== Danio rerio Hemoglobin, beta adult 2 (hbba2) ==

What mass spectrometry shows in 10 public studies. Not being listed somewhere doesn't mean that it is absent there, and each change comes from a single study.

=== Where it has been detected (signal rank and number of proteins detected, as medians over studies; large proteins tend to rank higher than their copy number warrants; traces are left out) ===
- atrium  #41 of 5300 (1 study)
- heart  #26 of 1200 (1 study)
- testis  #33 of 1100 (1 study)
- heart atrium  #50 of 830 (1 study)
- telencephalon  #58 of 700 (1 study)
- tectum and habenula  #60 of 720 (1 study)
- medulla oblongata  #60 of 580 (1 study)
- sperm  #200 of 4700 (1 study)
- ventricle  #210 of 5000 (1 study)
- eye  #140 of 1700 (2 studies, 110 to 180)
- gastrointestinal tract  #180 of 1700 (1 study)
- liver  #340 of 3000 (2 studies, 32 to 650)